== Neurospora crassa Bifunctional purine biosynthesis protein (ad-5) ==

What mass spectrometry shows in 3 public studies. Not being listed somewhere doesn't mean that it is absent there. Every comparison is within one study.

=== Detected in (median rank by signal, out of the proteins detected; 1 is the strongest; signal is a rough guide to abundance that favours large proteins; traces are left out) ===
conidia: #55 of 3600 (1 study)
mycelium: #68 of 3600 (1 study)
cultured cells: #72 of 3200 (2 studies, 30 to 120)